Protein content of triceps muscle from sedentary mice (rows 1–199 of 1996)

Whole triceps muscle was taken from sedentary mice and lysed in detergent for total proteome analysis. These animals serve as the untrained reference in a study of how exercise training remodels skeletal muscle mitochondria and respiratory supercomplexes.

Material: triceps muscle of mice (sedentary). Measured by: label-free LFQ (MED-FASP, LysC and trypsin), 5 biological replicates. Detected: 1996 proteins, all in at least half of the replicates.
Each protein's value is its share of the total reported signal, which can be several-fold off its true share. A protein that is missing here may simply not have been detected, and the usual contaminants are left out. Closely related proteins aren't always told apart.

| Gene | Accession | Name | Share (%) |
| --- | --- | --- | --- |
| Myh4 | Q5SX39 | Myosin-4 | 18 |
| Ttn | A2ASS6 | Titin | 10 |
| Acta1 | P68134 | Actin, alpha skeletal muscle | 5.3 |
| Atp2a1 | Q8R429 | Sarcoplasmic/endoplasmic reticulum calcium ATPase 1 | 4.7 |
| Ckm | P07310 | Creatine kinase M-type | 4.6 |
| Pvalb | P32848 | Parvalbumin alpha | 4.3 |
| Aldoa | P05064 | Fructose-bisphosphate aldolase A | 2.5 |
| Pygm | Q9WUB3 | Glycogen phosphorylase, muscle form | 2.1 |
| Myl1 | P05977 | Myosin light chain 1/3, skeletal muscle isoform | 1.9 |
| Tpm1 | P58771 | Tropomyosin alpha-1 chain | 1.6 |
| Actn3 | O88990 | Alpha-actinin-3 | 1.6 |
| Myh1 | Q5SX40 | Myosin-1 | 1.5 |
| Neb | E9Q1W3 | Nebulin | 1.4 |
| Mybpc2 | Q5XKE0 | Myosin-binding protein C, fast-type | 1.4 |
| Myl11 | P97457 | Myosin regulatory light chain 11 | 1.3 |
| Gapdh | P16858 | Glyceraldehyde-3-phosphate dehydrogenase | 1.3 |
| Pkm | P52480 | Pyruvate kinase PKM | 1.1 |
| Atp5f1b | P56480 | ATP synthase F(1) complex catalytic subunit beta, mitochondrial | 1.1 |
| Myom2 | Q14BI5 | Myomesin 2 | 1.1 |
| Eno3 | P21550 | Beta-enolase | 1.1 |
| Ca3 | P16015 | Carbonic anhydrase 3 | 0.99 |
| Slc25a4 | P48962 | ADP/ATP translocase 1 | 0.87 |
| Tnnc2 | P20801 | Troponin C, skeletal muscle | 0.84 |
| Alb | P07724 | Albumin | 0.78 |
| Ldha | P06151 | L-lactate dehydrogenase A chain | 0.77 |
| Casq1 | O09165 | Calsequestrin-1 | 0.69 |
| Tnnt3 | Q9QZ47 | Troponin T, fast skeletal muscle | 0.64 |
| Tpm2 | P58774 | Tropomyosin beta chain | 0.61 |
| Hbb-b1 | P02088 | Hemoglobin subunit beta-1 | 0.56 |
| Atp5f1a | Q03265 | ATP synthase F(1) complex subunit alpha, mitochondrial | 0.55 |
| Pfkm | P47857 | ATP-dependent 6-phosphofructokinase, muscle type | 0.54 |
| Myom1 | Q62234 | Myomesin-1 | 0.54 |
| Myh2 | G3UW82 | Myosin-2 | 0.49 |
| Hba | P01942 | Hemoglobin subunit alpha | 0.46 |
| Pgam2 | O70250 | Phosphoglycerate mutase 2 | 0.44 |
| Ryr1 | E9PZQ0 | Ryanodine receptor 1 | 0.43 |
| Mybpc1 | D3YU50 | Myosin-binding protein C, slow-type | 0.42 |
| Pgk1 | P09411 | Phosphoglycerate kinase 1 | 0.4 |
| Tpi1 | P17751 | Triosephosphate isomerase | 0.39 |
| Pgm1 | Q9D0F9 | Phosphoglucomutase-1 | 0.39 |
| Srl | Q7TQ48 | Sarcalumenin | 0.38 |
| Tnni2 | P13412 | Troponin I, fast skeletal muscle | 0.38 |
| Mdh2 | P08249 | Malate dehydrogenase, mitochondrial | 0.35 |
| Myh8 | P13542 | Myosin-8 | 0.34 |
| Actn2 | Q9JI91 | Alpha-actinin-2 | 0.32 |
| Ak1 | Q9R0Y5 | Adenylate kinase isoenzyme 1 | 0.32 |
| Mb | P04247 | Myoglobin | 0.32 |
| Aco2 | Q99KI0 | Aconitate hydratase, mitochondrial | 0.31 |
| Got1 | P05201 | Aspartate aminotransferase, cytoplasmic | 0.3 |
| Col6a3 | E9PWQ3 | Collagen alpha-3(VI) chain | 0.3 |
| Gpi | P06745 | Glucose-6-phosphate isomerase | 0.28 |
| Des | P31001 | Desmin | 0.28 |
| Flnc | Q8VHX6 | Filamin-C | 0.28 |
| Plec | Q9QXS1 | Plectin | 0.27 |
| Myh3 | P13541 | Myosin-3 | 0.27 |
| Myoz1 | Q9JK37 | Myozenin-1 | 0.26 |
| Ckmt2 | Q6P8J7 | Creatine kinase S-type, mitochondrial | 0.22 |
| Ldb3 | E9PYJ9 | LIM domain binding 3 | 0.21 |
| Hspa8 | P63017 | Heat shock cognate 71 kDa protein | 0.19 |
| Cs | Q9CZU6 | Citrate synthase, mitochondrial | 0.18 |
| Myh7 | Q91Z83 | Myosin-7 | 0.18 |
| Obscn | A2AAJ9 | Obscurin | 0.17 |
| Got2 | P05202 | Aspartate aminotransferase, mitochondrial | 0.17 |
| Vdac1 | Q60932 | Non-selective voltage-gated ion channel VDAC1 | 0.17 |
| Slc25a12 | Q8BH59 | Electrogenic aspartate/glutamate antiporter SLC25A12, mitochondrial | 0.16 |
| Mtco2 | P00405 | Cytochrome c oxidase subunit 2 | 0.15 |
| Agl | F8VPN4 | Glycogen debranching enzyme | 0.15 |
| Rtn2 | O70622 | Reticulon-2 | 0.13 |
| Eef1a2 | P62631 | Elongation factor 1-alpha 2 | 0.13 |
| Fabp3 | P11404 | Fatty acid-binding protein, heart | 0.12 |
| Adss1 | P28650 | Adenylosuccinate synthetase isozyme 1 | 0.12 |
| Ogdh | Q60597 | 2-oxoglutarate dehydrogenase complex component E1 | 0.11 |
| Hadha | Q8BMS1 | Trifunctional enzyme subunit alpha, mitochondrial | 0.11 |
| H2ac20/Hist2h2aa1/H2ac21 | Q64523 | Histone H2A type 2-C | 0.11 |
| Eno1 | P17182 | Alpha-enolase | 0.11 |
| Mdh1 | P14152 | Malate dehydrogenase, cytoplasmic | 0.11 |
| Anxa6 | P14824 | Annexin A6 | 0.1 |
| Uqcrc1 | Q9CZ13 | Cytochrome b-c1 complex subunit 1, mitochondrial | 0.1 |
| Tubb4b/Tubb4a | P68372 | Tubulin beta-4B chain | 0.1 |
| H4c1 | P62806 | Histone H4 | 0.097 |
| Ampd1 | Q3V1D3 | AMP deaminase 1 | 0.097 |
| H3c2 | P84228 | Histone H3.2 | 0.095 |
| Mybph | P70402 | Myosin-binding protein H | 0.093 |
| Ugp2 | Q91ZJ5 | UTP--glucose-1-phosphate uridylyltransferase | 0.093 |
| Atp5po | Q9DB20 | ATP synthase peripheral stalk subunit OSCP, mitochondrial | 0.09 |
| Dlat | Q8BMF4 | Dihydrolipoyllysine-residue acetyltransferase component of pyruvate dehydrogenase complex, mitochondrial | 0.09 |
| Gpd1 | P13707 | Glycerol-3-phosphate dehydrogenase [NAD(+)], cytoplasmic | 0.088 |
| Uqcrc2 | Q9DB77 | Cytochrome b-c1 complex subunit 2, mitochondrial | 0.084 |
| Gpc1 | Q9QZF2 | Glypican-1 | 0.084 |
| Park7 | Q99LX0 | Parkinson disease protein 7 homolog | 0.082 |
| Ndrg2 | Q9QYG0 | Protein NDRG2 | 0.077 |
| Eef1a1 | P10126 | Elongation factor 1-alpha 1 | 0.076 |
| Gys1 | Q9Z1E4 | Glycogen [starch] synthase, muscle | 0.074 |
| Hsp90ab1 | P11499 | Heat shock protein HSP 90-beta | 0.074 |
| Eef2 | P58252 | Elongation factor 2 | 0.073 |
| Idh3a | Q9D6R2 | Isocitrate dehydrogenase [NAD] subunit alpha, mitochondrial | 0.073 |
| E9Q2J0 | E9Q2J0 |  | 0.073 |
| Pdlim5 | Q8CI51 | PDZ and LIM domain protein 5 | 0.072 |
| Akr1b1 | P45376 | Aldo-keto reductase family 1 member B1 | 0.072 |
| Slc25a3 | Q8VEM8 | Solute carrier family 25 member 3 | 0.07 |
| Fh | P97807 | Fumarate hydratase, mitochondrial | 0.07 |
| Col6a1 | Q04857 | Collagen alpha-1(VI) chain | 0.07 |
| Gm20390 | E9PZF0 | Nucleoside diphosphate kinase | 0.069 |
| Col6a2 | Q02788 | Collagen alpha-2(VI) chain | 0.068 |
| Cycs | P62897 | Cytochrome c, somatic | 0.067 |
| Mtch2 | Q791V5 | Mitochondrial carrier homolog 2 | 0.067 |
| Ndufs1 | Q91VD9 | NADH-ubiquinone oxidoreductase 75 kDa subunit, mitochondrial | 0.065 |
| Acadvl | P50544 | Very long-chain specific acyl-CoA dehydrogenase, mitochondrial | 0.064 |
| Klhl41 | A2AUC9 | Kelch-like protein 41 | 0.064 |
| Hspb1 | P14602 | Heat shock protein beta-1 | 0.063 |
| Dld | O08749 | Dihydrolipoyl dehydrogenase, mitochondrial | 0.063 |
| Acsl1 | P41216 | Long-chain-fatty-acid--CoA ligase 1 | 0.062 |
| Sdha | Q8K2B3 | Succinate dehydrogenase [ubiquinone] flavoprotein subunit, mitochondrial | 0.062 |
| Hspg2 | E9PZ16 | Basement membrane-specific heparan sulfate proteoglycan core protein | 0.061 |
| Trim72 | Q1XH17 | Tripartite motif-containing protein 72 | 0.061 |
| Ndufa9 | Q9DC69 | NADH dehydrogenase [ubiquinone] 1 alpha subcomplex subunit 9, mitochondrial | 0.06 |
| Tpm3 | P21107 | Tropomyosin alpha-3 chain | 0.06 |
| Etfa | Q99LC5 | Electron transfer flavoprotein subunit alpha, mitochondrial | 0.059 |
| Cox4i1 | P19783 | Cytochrome c oxidase subunit 4 isoform 1, mitochondrial | 0.054 |
| H2bc4/H2bc9/H2bc18/… | Q6ZWY9 | Histone H2B type 1-C/E/G | 0.054 |
| Smyd1 | P97443 | Histone-lysine N-methyltransferase Smyd1 | 0.054 |
| Hadhb | Q99JY0 | Trifunctional enzyme subunit beta, mitochondrial | 0.054 |
| Myot | Q9JIF9 | Myotilin | 0.053 |
| Cryab | P23927 | Alpha-crystallin B chain | 0.053 |
| Apoa1 | Q00623 | Apolipoprotein A-I | 0.052 |
| Atp5c1 | A2AKU9 | ATP synthase subunit gamma | 0.052 |
| Gstm1 | P10649 | Glutathione S-transferase Mu 1 | 0.052 |
| Tuba1a | P68369 | Tubulin alpha-1A chain | 0.052 |
| Idh2 | P54071 | Isocitrate dehydrogenase [NADP], mitochondrial | 0.051 |
| Rps27a | P62983 | Ubiquitin-ribosomal protein eS31 fusion protein | 0.051 |
| Pdha1 | P35486 | Pyruvate dehydrogenase E1 component subunit alpha, somatic form, mitochondrial | 0.051 |
| Apobec2 | Q9WV35 | C->U-editing enzyme APOBEC-2 | 0.05 |
| Uqcrfs1 | Q9CR68 | Cytochrome b-c1 complex subunit Rieske, mitochondrial | 0.049 |
| Hhatl | Q9D1G3 | Protein-cysteine N-palmitoyltransferase HHAT-like protein | 0.048 |
| Gpd2 | Q64521 | Glycerol-3-phosphate dehydrogenase, mitochondrial | 0.047 |
| Acaa2 | Q8BWT1 | 3-ketoacyl-CoA thiolase, mitochondrial | 0.046 |
| Vcp | Q01853 | Transitional endoplasmic reticulum ATPase | 0.046 |
| Pdlim7 | Q3TJD7 | PDZ and LIM domain protein 7 | 0.046 |
| Tmod4 | Q9JLH8 | Tropomodulin-4 | 0.046 |
| Rtn4 | Q99P72 | Reticulon-4 | 0.046 |
| Gm20425 | E9Q035 |  | 0.046 |
| Acta2 | P62737 | Actin, aortic smooth muscle | 0.045 |
| Etfb | Q9DCW4 | Electron transfer flavoprotein subunit beta | 0.045 |
| Ndufa4 | Q62425 | Cytochrome c oxidase subunit NDUFA4 | 0.044 |
| Sucla2 | Q9Z2I9 | Succinate--CoA ligase [ADP-forming] subunit beta, mitochondrial | 0.044 |
| Vim | P20152 | Vimentin | 0.044 |
| Cox5a | P12787 | Cytochrome c oxidase subunit 5A, mitochondrial | 0.044 |
| Myoz3 | Q8R4E4 | Myozenin-3 | 0.044 |
| Hspb6 | Q5EBG6 | Heat shock protein beta-6 | 0.043 |
| Pdhb | Q9D051 | Pyruvate dehydrogenase E1 component subunit beta, mitochondrial | 0.043 |
| Padi2 | Q08642 | Protein-arginine deiminase type-2 | 0.042 |
| Atp5pb | Q9CQQ7 | ATP synthase peripheral stalk subunit b, mitochondrial | 0.042 |
| Synpo2l | Q8BWB1 | Synaptopodin 2-like protein | 0.042 |
| Slc25a11 | Q9CR62 | Mitochondrial 2-oxoglutarate/malate carrier protein | 0.042 |
| Atp1a2 | Q6PIE5 | Sodium/potassium-transporting ATPase subunit alpha-2 | 0.041 |
| Prdx1 | P35700 | Peroxiredoxin-1 | 0.041 |
| Cyc1 | Q9D0M3 | Cytochrome c1, heme protein, mitochondrial | 0.04 |
| Ndufv1 | Q91YT0 | NADH dehydrogenase [ubiquinone] flavoprotein 1, mitochondrial | 0.04 |
| Myh13 | B1AR69 | Myosin, heavy polypeptide 13, skeletal muscle | 0.039 |
| Idh3b | Q91VA7 | Isocitrate dehydrogenase [NAD] subunit, mitochondrial | 0.039 |
| Atp5mf | P56135 | ATP synthase F(0) complex subunit f, mitochondrial | 0.038 |
| Serpina1a/Serpina1c | P07758 | Alpha-1-antitrypsin 1-1 | 0.037 |
| Cacna1s | Q02789 | Voltage-dependent L-type calcium channel subunit alpha-1S | 0.036 |
| Serpina1d | Q00897 | Alpha-1-antitrypsin 1-4 | 0.036 |
| Ndufs3 | Q9DCT2 | NADH dehydrogenase [ubiquinone] iron-sulfur protein 3, mitochondrial | 0.036 |
| Dmd | P11531 | Dystrophin | 0.036 |
| Hspd1 | P63038 | 60 kDa heat shock protein, mitochondrial | 0.036 |
| Ywhag | P61982 | 14-3-3 protein gamma | 0.035 |
| Trdn | E9Q9K5 | Triadin | 0.035 |
| Acadl | P51174 | Long-chain specific acyl-CoA dehydrogenase, mitochondrial | 0.035 |
| Immt | Q8CAQ8 | MICOS complex subunit Mic60 | 0.035 |
| Vdac3 | Q60931 | Non-selective voltage-gated ion channel VDAC3 | 0.035 |
| Naca | P70670 | Nascent polypeptide-associated complex subunit alpha, muscle-specific form | 0.034 |
| Idh3g | P70404 | Isocitrate dehydrogenase [NAD] subunit gamma 1, mitochondrial | 0.034 |
| Pebp1 | P70296 | Phosphatidylethanolamine-binding protein 1 | 0.034 |
| Hk2 | O08528 | Hexokinase-2 | 0.034 |
| Nnt | Q61941 | NAD(P) transhydrogenase, mitochondrial | 0.033 |
| Cacna2d1 | O08532 | Voltage-dependent calcium channel subunit alpha-2/delta-1 | 0.033 |
| Tmem38a | Q3TMP8 | Trimeric intracellular cation channel type A | 0.033 |
| Gstp1/Gstp2 | P19157 | Glutathione S-transferase P 1 | 0.032 |
| Capza2 | P47754 | F-actin-capping protein subunit alpha-2 | 0.032 |
| Ndufs2 | Q91WD5 | NADH dehydrogenase [ubiquinone] iron-sulfur protein 2, mitochondrial | 0.032 |
| Synm | Q70IV5 | Synemin | 0.031 |
| Nipsnap2 | O55126 | Protein NipSnap homolog 2 | 0.031 |
| Lama2 | Q60675 | Laminin subunit alpha-2 | 0.031 |
| Ywhae | P62259 | 14-3-3 protein epsilon | 0.03 |
| Dlst | Q9D2G2 | Dihydrolipoyllysine-residue succinyltransferase component of 2-oxoglutarate dehydrogenase complex, mitochondrial | 0.03 |
| Ndufa13 | Q9ERS2 | NADH dehydrogenase [ubiquinone] 1 alpha subcomplex subunit 13 | 0.03 |
| Atp5pd | Q9DCX2 | ATP synthase peripheral stalk subunit d, mitochondrial | 0.029 |
| Gatd3 | Q9D172 | Glutamine amidotransferase-like class 1 domain-containing protein 3, mitochondrial | 0.029 |
| Phb1 | P67778 | Prohibitin 1 | 0.028 |
| Fmod | P50608 | Fibromodulin | 0.028 |
| Cpt1b | Q924X2 | Carnitine O-palmitoyltransferase 1, muscle isoform | 0.028 |
| Synpo2 | Q91YE8 | Synaptopodin-2 | 0.028 |
| Cacnb1 | Q8R3Z5 | Voltage-dependent L-type calcium channel subunit beta-1 | 0.028 |
| Acadm | P45952 | Medium-chain specific acyl-CoA dehydrogenase, mitochondrial | 0.028 |
| Hspa9 | P38647 | Stress-70 protein, mitochondrial | 0.028 |
| Bin1 | O08539 | Myc box-dependent-interacting protein 1 | 0.028 |
| Suclg1 | Q9WUM5 | Succinate--CoA ligase [ADP/GDP-forming] subunit alpha, mitochondrial | 0.028 |

Fast-type contractile proteins (myosin-4, skeletal actin, fast troponins), parvalbumin and the calcium pump SERCA1 dominate, with glycolytic enzymes and creatine kinase close behind, as expected for a largely fast-twitch muscle. Albumin and hemoglobin chains come from blood retained in the tissue.